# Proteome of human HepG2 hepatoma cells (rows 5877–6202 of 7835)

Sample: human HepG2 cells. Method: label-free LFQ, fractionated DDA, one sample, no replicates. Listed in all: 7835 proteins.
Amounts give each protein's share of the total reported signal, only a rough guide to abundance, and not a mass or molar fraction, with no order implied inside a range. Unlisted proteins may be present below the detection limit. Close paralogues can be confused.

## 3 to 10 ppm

| Gene | Protein name |
| --- | --- |
| ABCA5 | Cholesterol transporter ABCA5 |
| ABCC3 | ATP-binding cassette sub-family C member 3 |
| ABHD17B | Alpha/beta hydrolase domain-containing protein 17B |
| ABTB2 | Ankyrin repeat and BTB/POZ domain-containing protein 2 |
| ACBD7 | Acyl-CoA-binding domain-containing protein 7 |
| ACTR6 | Actin-related protein 6 |
| ADAP1 | Arf-GAP with dual PH domain-containing protein 1 |
| ADAT2 | tRNA-specific adenosine deaminase 2 |
| AGAP3 | Arf-GAP with GTPase, ANK repeat and PH domain-containing protein 3 |
| ALAS1 | 5-aminolevulinate synthase, non-specific, mitochondrial |
| ALKBH4 | Alpha-ketoglutarate-dependent dioxygenase alkB homolog 4 |
| ALS2 | Alsin |
| ANKRD13A | Ankyrin repeat domain-containing protein 13A |
| ANKRD27 | Ankyrin repeat domain-containing protein 27 |
| AP1S3 | AP-1 complex subunit sigma-3 |
| ARHGEF17 | Rho guanine nucleotide exchange factor 17 |
| ARNT | Aryl hydrocarbon receptor nuclear translocator |
| ARVCF | Splicing regulator ARVCF |
| ASAP1 | Arf-GAP with SH3 domain, ANK repeat and PH domain-containing protein 1 |
| ATF2 | Cyclic AMP-dependent transcription factor ATF-2 |
| ATP9B | Probable phospholipid-transporting ATPase IIB |
| AXIN1 | Axin-1 |
| AXL | Tyrosine-protein kinase receptor UFO |
| AZGP1 | Zinc-alpha-2-glycoprotein |
| B2R4A2 | Cytochrome b-c1 complex subunit 7 |
| B2R959 | cDNA, FLJ94229, highly similar to Homo sapiens heterogeneous nuclear ribonucleoprotein L (HNRPL),mRNA |
| B3KMG8 | cDNA FLJ10953 fis, clone PLACE1000380, highly similar to Zinc finger CCCH domain-containing protein 13 |
| B4DH07 | Presequence protease, mitochondrial |
| B4GALT6 | Beta-1,4-galactosyltransferase 6 |
| BBX | HMG box transcription factor BBX |
| BHLHA15 | Class A basic helix-loop-helix protein 15 |
| BNIP3L | BCL2/adenovirus E1B 19 kDa protein-interacting protein 3-like |
| BOD1 | Biorientation of chromosomes in cell division protein 1 |
| BORCS5 | BLOC-1-related complex subunit 5 |
| BORCS6 | BLOC-1-related complex subunit 6 |
| BPGM | Bisphosphoglycerate mutase |
| BRWD3 | Bromodomain and WD repeat-containing protein 3 |
| BUB1B | Mitotic checkpoint serine/threonine-protein kinase BUB1 beta |
| C14orf119 | Uncharacterized protein C14orf119 |
| C19orf25 | UPF0449 protein C19orf25 |
| C19orf47 | Uncharacterized protein C19orf47 |
| C2 | Complement C2 |
| C2orf69 | Mitochondrial protein C2orf69 |
| C3orf38 | Uncharacterized protein C3orf38 |
| CAVIN2 | Caveolae-associated protein 2 |
| CCDC127 | Coiled-coil domain-containing protein 127 |
| CCDC174 | Coiled-coil domain-containing protein 174 |
| CCDC186 | Coiled-coil domain-containing protein 186 |
| CCPG1 | Cell cycle progression protein 1 |
| CDA | Cytidine deaminase |
| CDAN1 | Codanin-1 |
| CDK8 | Cyclin-dependent kinase 8 |
| CEP41 | Centrosomal protein of 41 kDa |
| CERS4 | Ceramide synthase 4 |
| CETN2 | Centrin-2 |
| CHAC2 | Glutathione-specific gamma-glutamylcyclotransferase 2 |
| CHMP4C | Charged multivesicular body protein 4c |
| CHN2 | Beta-chimaerin |
| CHST14 | Carbohydrate sulfotransferase 14 |
| CHTF18 | Chromosome transmission fidelity protein 18 homolog |
| CIB1 | Calcium and integrin-binding protein 1 |
| CLN6 | Ceroid-lipofuscinosis neuronal protein 6 |
| CNTN1 | Contactin-1 |
| COL18A1 | Collagen alpha-1(XVIII) chain |
| CORO2B | Coronin-2B |
| COX18 | Cytochrome c oxidase assembly protein COX18, mitochondrial |
| CROT | Peroxisomal carnitine O-octanoyltransferase |
| CRTC1 | CREB-regulated transcription coactivator 1 |
| CTBS | Di-N-acetylchitobiase |
| CTHRC1 | Collagen triple helix repeat-containing protein 1 |
| CWC25 | Pre-mRNA-splicing factor CWC25 homolog |
| DCDC2 | Doublecortin domain-containing protein 2 |
| DEPP1 | Protein DEPP1 |
| DHDDS | Dehydrodolichyl diphosphate synthase complex subunit DHDDS |
| DIP2A | Disco-interacting protein 2 homolog A |
| DNAAF2 | Protein kintoun |
| DPCD | Protein DPCD |
| DPH6 | Diphthine--ammonia ligase |
| DTD2 | D-aminoacyl-tRNA deacylase 2 |
| DTNB | Dystrobrevin beta |
| DVL3 | Segment polarity protein dishevelled homolog DVL-3 |
| DYM | Dymeclin |
| DYNLT1 | Dynein light chain Tctex-type 1 |
| EDRF1 | Erythroid differentiation-related factor 1 |
| ERCC1 | DNA excision repair protein ERCC-1 |
| ERVK3-1 | Endogenous retrovirus group K3 member 1 |
| F10 | Coagulation factor X |
| FAM117B | Protein FAM117B |
| FAM120C | Constitutive coactivator of PPAR-gamma-like protein 2 |
| FAM184A | Protein FAM184A |
| FBRS | Probable fibrosin-1 |
| FBXL8 | F-box/LRR-repeat protein 8 |
| FBXO11 | F-box only protein 11 |
| FCF1 | rRNA-processing protein FCF1 homolog |
| FRA10AC1 | Protein FRA10AC1 |
| FUT8 | Alpha-(1,6)-fucosyltransferase |
| GARRE1 | Granule associated Rac and RHOG effector protein 1 |
| GDPD3 | Lysophospholipase D GDPD3 |
| GNAI1 | Guanine nucleotide-binding protein G(i) subunit alpha-1 |
| GOLGA7 | Golgin subfamily A member 7 |
| GRK6 | G protein-coupled receptor kinase 6 |
| GRPEL2 | GrpE protein homolog 2, mitochondrial |
| GTF2I | General transcription factor II-I |
| GTF2IRD1 | General transcription factor II-I repeat domain-containing protein 1 |
| GZF1 | GDNF-inducible zinc finger protein 1 |
| HAUS7 | HAUS augmin-like complex subunit 7 |
| HLA-E | HLA class I histocompatibility antigen, alpha chain E |
| HLCS | Biotin--protein ligase |
| HMGN2 | Non-histone chromosomal protein HMG-17 |
| HOGA1 | 4-hydroxy-2-oxoglutarate aldolase, mitochondrial |
| IFIT5 | Interferon-induced protein with tetratricopeptide repeats 5 |
| ING5 | Inhibitor of growth protein 5 |
| INPP5A | Inositol polyphosphate-5-phosphatase A |
| IRAK4 | Interleukin-1 receptor-associated kinase 4 |
| ITPK1 | Inositol-tetrakisphosphate 1-kinase |
| ITPRIP | Inositol 1,4,5-trisphosphate receptor-interacting protein |
| JADE3 | Protein Jade-3 |
| JAK3 | Tyrosine-protein kinase JAK3 |
| KANSL1 | KAT8 regulatory NSL complex subunit 1 |
| KANSL2 | KAT8 regulatory NSL complex subunit 2 |
| KBTBD6 | Kelch repeat and BTB domain-containing protein 6 |
| KDM2B | Lysine-specific demethylase 2B |
| KDM5A | Lysine-specific demethylase 5A |
| KDM6A | Lysine-specific demethylase 6A |
| KIAA0930 | Uncharacterized protein KIAA0930 |
| KIF2C | Kinesin-like protein KIF2C |
| KLF16 | Krueppel-like factor 16 |
| KLHL11 | Kelch-like protein 11 |
| KLHL36 | Kelch-like protein 36 |
| KRT73 | Keratin, type II cytoskeletal 73 |
| KYAT1 | Kynurenine--oxoglutarate transaminase 1 |
| LENG1 | Leukocyte receptor cluster member 1 |
| LIG4 | DNA ligase 4 |
| LIMD2 | LIM domain-containing protein 2 |
| LMF2 | Lipase maturation factor 2 |
| LPGAT1 | Acyl-CoA:lysophosphatidylglycerol acyltransferase 1 |
| LRP10 | Low-density lipoprotein receptor-related protein 10 |
| LYRM1 | LYR motif-containing protein 1 |
| LYRM2 | LYR motif-containing protein 2 |
| MAGED1 | Melanoma-associated antigen D1 |
| MAN2B2 | Epididymis-specific alpha-mannosidase |
| MANBAL | Protein MANBAL |
| MARCHF6 | E3 ubiquitin-protein ligase MARCHF6 |
| MCF2L | Guanine nucleotide exchange factor DBS |
| MCOLN1 | Mucolipin-1 |
| MED18 | Mediator of RNA polymerase II transcription subunit 18 |
| MED28 | Mediator of RNA polymerase II transcription subunit 28 |
| MED30 | Mediator of RNA polymerase II transcription subunit 30 |
| MED6 | Mediator of RNA polymerase II transcription subunit 6 |
| MED9 | Mediator of RNA polymerase II transcription subunit 9 |
| MELTF | Melanotransferrin |
| MGAT4B | Alpha-1,3-mannosyl-glycoprotein 4-beta-N-acetylglucosaminyltransferase B |
| MGAT5 | Alpha-1,6-mannosylglycoprotein 6-beta-N-acetylglucosaminyltransferase A |
| MICAL3 | [F-actin]-monooxygenase MICAL3 |
| MIER3 | Mesoderm induction early response protein 3 |
| MINDY3 | Ubiquitin carboxyl-terminal hydrolase MINDY-3 |
| MITD1 | MIT domain-containing protein 1 |
| MOB2 | MOB kinase activator 2 |
| MPLKIP | M-phase-specific PLK1-interacting protein |
| MRTFA | Myocardin-related transcription factor A |
| MSANTD2 | Myb/SANT-like DNA-binding domain-containing protein 2 |
| MSL1 | Male-specific lethal 1 homolog |
| MTSS1 | Protein MTSS 1 |
| MYO5A | Unconventional myosin-Va |
| NAF1 | H/ACA ribonucleoprotein complex non-core subunit NAF1 |
| NARF | Nuclear prelamin A recognition factor |
| NAT1 | Arylamine N-acetyltransferase 1 |
| NAT14 | Probable N-acetyltransferase 14 |
| NBEAL1 | Neurobeachin-like protein 1 |
| NCKAP5L | NCK associated protein 5 like |
| NDFIP1 | NEDD4 family-interacting protein 1 |
| NEMP1 | Nuclear envelope integral membrane protein 1 |
| NID2 | Nidogen-2 |
| NME7 | Nucleoside diphosphate kinase homolog 7 |
| NMNAT3 | Nicotinamide/nicotinic acid mononucleotide adenylyltransferase 3 |
| NR2C1 | Nuclear receptor subfamily 2 group C member 1 |
| NR6A1 | Nuclear receptor subfamily 6 group A member 1 |
| NSRP1 | Nuclear speckle splicing regulatory protein 1 |
| OBI1 | ORC ubiquitin ligase 1 |
| OGFOD3 | 2-oxoglutarate and iron-dependent oxygenase domain-containing protein 3 |
| ORMDL1 | ORM1-like protein 1 |
| PAIP2 | Polyadenylate-binding protein-interacting protein 2 |
| PAN3 | PAB-dependent poly(A)-specific ribonuclease subunit PAN3 |
| PANX1 | Pannexin-1 |
| PAPOLG | Poly(A) polymerase gamma |
| PARP12 | Protein mono-ADP-ribosyltransferase PARP12 |
| PCBP4 | Poly(rC)-binding protein 4 |
| PDE3B | cGMP-inhibited 3',5'-cyclic phosphodiesterase 3B |
| PEX1 | Peroxisomal ATPase PEX1 |
| PHAF1 | Phagosome assembly factor 1 |
| PHC3 | Polyhomeotic-like protein 3 |
| PHLDA1 | Pleckstrin homology-like domain family A member 1 |
| PHLDB2 | Pleckstrin homology-like domain family B member 2 |
| PLEKHO2 | Pleckstrin homology domain-containing family O member 2 |
| PNPLA8 | Calcium-independent phospholipase A2-gamma |
| POLD3 | DNA polymerase delta subunit 3 |
| POLE4 | DNA polymerase epsilon subunit 4 |
| PPCDC | Phosphopantothenoylcysteine decarboxylase |
| PPP3R1 | Calcineurin subunit B type 1 |
| PRDM10 | PR domain zinc finger protein 10 |
| PROM1 | Prominin-1 |
| PXK | PX domain-containing protein kinase-like protein |
| QSER1 | Glutamine and serine-rich protein 1 |
| RAB11FIP4 | Rab11 family-interacting protein 4 |
| RAB17 | Ras-related protein Rab-17 |
| RAB31 | Ras-related protein Rab-31 |
| RAB34 | Ras-related protein Rab-34 |
| RAB42 | Ras-related protein Rab-42 |
| RABGAP1L | Rab GTPase-activating protein 1-like |
| RASIP1 | Ras-interacting protein 1 |
| RBFA | Putative ribosome-binding factor A, mitochondrial |
| RBM4B | RNA-binding protein 4B |
| RBSN | Rabenosyn-5 |
| RCOR2 | REST corepressor 2 |
| RGL2 | Ral guanine nucleotide dissociation stimulator-like 2 |
| RGPD1/RGPD2 | RANBP2-like and GRIP domain-containing protein 1 |
| RIC1 | Guanine nucleotide exchange factor subunit RIC1 |
| RINL | Ras and Rab interactor-like protein |
| RIPK2 | Receptor-interacting serine/threonine-protein kinase 2 |
| RMDN2 | Regulator of microtubule dynamics protein 2 |
| RNF7 | RING-box protein 2 |
| RRN3 | RNA polymerase I-specific transcription initiation factor RRN3 |
| SAP30L | Histone deacetylase complex subunit SAP30L |
| SBF2 | Myotubularin-related protein 13 |
| SCMH1 | Polycomb protein SCMH1 |
| SDC4 | Syndecan-4 |
| SDHAF2 | Succinate dehydrogenase assembly factor 2, mitochondrial |
| SELENOO | Protein adenylyltransferase SelO, mitochondrial |
| SELENOS | Selenoprotein S |
| SELENOT | Thioredoxin reductase-like selenoprotein T |
| SEMA3B | Semaphorin-3B |
| SENP2 | Sentrin-specific protease 2 |
| SEPTIN9 | Septin-9 |
| SERPINE1 | Plasminogen activator inhibitor 1 |
| SETMAR | Histone-lysine N-methyltransferase SETMAR |
| SFT2D2 | Vesicle transport protein SFT2B |
| SGF29 | SAGA-associated factor 29 |
| SHB | SH2 domain-containing adapter protein B |
| SIKE1 | Suppressor of IKBKE 1 |
| SIPA1 | Signal-induced proliferation-associated protein 1 |
| SIRPA/SIRPB1 | Tyrosine-protein phosphatase non-receptor type substrate 1 |
| SIRT6 | NAD-dependent protein deacylase sirtuin-6 |
| SKI | Ski oncogene |
| SLC19A1 | Reduced folate transporter |
| SLC19A2 | Thiamine transporter 1 |
| SLC19A3 | Thiamine transporter 2 |
| SLC2A6 | Solute carrier family 2, facilitated glucose transporter member 6 |
| SLC30A10 | Calcium/manganese antiporter SLC30A10 |
| SLC30A6 | Zinc transporter 6 |
| SLC35A3/MFSD14A | UDP-N-acetylglucosamine transporter |
| SLC38A9 | Neutral amino acid transporter 9 |
| SLC39A1 | Zinc transporter ZIP1 |
| SLC39A3 | Zinc transporter ZIP3 |
| SLC9A6 | Sodium/hydrogen exchanger |
| SMG7 | Nonsense-mediated mRNA decay factor SMG7 |
| SMPDL3B | Acid sphingomyelinase-like phosphodiesterase 3b |
| SNRNP48 | U11/U12 small nuclear ribonucleoprotein 48 kDa protein |
| SNX11 | Sorting nexin-11 |
| SOX13 | Transcription factor SOX-13 |
| SPART | Spartin |
| SPINDOC | Spindlin interactor and repressor of chromatin-binding protein |
| SPRED2 | Sprouty-related, EVH1 domain-containing protein 2 |
| ST7 | Suppressor of tumorigenicity 7 protein |
| STAP2 | Signal-transducing adaptor protein 2 |
| STARD3NL | STARD3 N-terminal-like protein |
| STAT5B | Signal transducer and activator of transcription 5B |
| STIM2 | Stromal interaction molecule 2 |
| STK25 | Serine/threonine-protein kinase 25 |
| SULT1C2 | Sulfotransferase 1C2 |
| SURF1 | Surfeit locus protein 1 |
| SUV39H2 | Histone-lysine N-methyltransferase SUV39H2 |
| SYNJ1 | Synaptojanin-1 |
| TAB2 | TGF-beta-activated kinase 1 and MAP3K7-binding protein 2 |
| TAF3 | Transcription initiation factor TFIID subunit 3 |
| TCF25 | Ribosome quality control complex subunit TCF25 |
| TCF7L2 | Transcription factor 7-like 2 |
| TDRP | Testis development-related protein |
| TGFBI | Transforming growth factor-beta-induced protein ig-h3 |
| TGS1 | Trimethylguanosine synthase |
| TM2D3 | TM2 domain-containing protein 3 |
| TMED8 | Protein TMED8 |
| TMEM102 | Transmembrane protein 102 |
| TMEM128 | Transmembrane protein 128 |
| TMEM68 | DGAT1/2-independent enzyme synthesizing storage lipids |
| TMEM9B | Transmembrane protein 9B |
| TMUB2 | Transmembrane and ubiquitin-like domain-containing protein 2 |
| TNFRSF10A | Tumor necrosis factor receptor superfamily member 10A |
| TPRG1L | Tumor protein p63-regulated gene 1-like protein |
| TRAPPC13 | Trafficking protein particle complex subunit 13 |
| TRAPPC2/TRAPPC2B | Trafficking protein particle complex subunit 2 |
| TRAPPC2L | Trafficking protein particle complex subunit 2-like protein |
| TRIM14 | Tripartite motif-containing protein 14 |
| TRMT13 | tRNA:m(4)X modification enzyme TRM13 homolog |
| TSKU | Tsukushi |
| TSPAN14 | Tetraspanin-14 |
| TTC39B | Tetratricopeptide repeat protein 39B |
| TTC39C | Tetratricopeptide repeat protein 39C |
| TTC7A | Tetratricopeptide repeat protein 7A |
| TTPAL | Alpha-tocopherol transfer protein-like |
| TUT1 | Speckle targeted PIP5K1A-regulated poly(A) polymerase |
| TUT4 | Terminal uridylyltransferase 4 |
| TXNDC15 | Thioredoxin domain-containing protein 15 |
| UNC13D | Protein unc-13 homolog D |
| USP25 | Ubiquitin carboxyl-terminal hydrolase 25 |
| USP40 | Ubiquitin carboxyl-terminal hydrolase 40 |
| VGLL4 | Transcription cofactor vestigial-like protein 4 |
| VMA22 | Vacuolar ATPase assembly protein VMA22 |
| VPS13B | Intermembrane lipid transfer protein VPS13B |
| VRK2 | Serine/threonine-protein kinase VRK2 |
| WDFY2 | WD repeat and FYVE domain-containing protein 2 |
| WDR20 | WD repeat-containing protein 20 |
| WDR47 | WD repeat-containing protein 47 |
| XPR1 | Solute carrier family 53 member 1 |
| YEATS2 | YEATS domain-containing protein 2 |
| YOD1 | Ubiquitin thioesterase OTU1 |
| YY2 | Transcription factor YY2 |
| ZBTB10 | Zinc finger and BTB domain-containing protein 10 |
| ZFPM1 | Zinc finger protein ZFPM1 |
| ZFTRAF1 | Zinc finger TRAF-type-containing protein 1 |
| ZFYVE26 | Zinc finger FYVE domain-containing protein 26 |
| ZNF24 | Zinc finger protein 24 |
| ZNF264 | Zinc finger protein 264 |
| ZNF316 | Zinc finger protein 316 |
| ZNF511 | Zinc finger protein 511 |
| ZNF516 | Zinc finger protein 516 |
| ZUBR1 |  |